## C4B63_2g700 Uncharacterized protein, Trypanosoma cruzi [A0A2V2W1J9]

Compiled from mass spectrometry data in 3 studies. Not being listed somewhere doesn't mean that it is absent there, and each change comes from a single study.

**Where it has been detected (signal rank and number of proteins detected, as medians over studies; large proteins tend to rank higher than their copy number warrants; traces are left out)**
* cultured cells; no. 220 of 3200 (1 study)
* cultured cells (Trypanosoma cruzi with Rattus norvegicus); no. 320 of 3100 (1 study)
* trypomastigotes; no. 350 of 2300 (1 study)

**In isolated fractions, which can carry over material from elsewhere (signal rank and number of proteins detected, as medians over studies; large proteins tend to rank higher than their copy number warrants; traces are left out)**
* cultured cells, soluble fraction; no. 110 of 2000 (1 study)

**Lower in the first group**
* cell-derived trypomastigotes vs epimastigotes, in Trypanosoma cruzi Sylvio X10 cell culture-derived trypomastigotes from infected H9-C2 cardiomyocyte cultures vs Trypanosoma cruzi Sylvio X10 epimastigotes from axenic culture: 1.6x (n=4)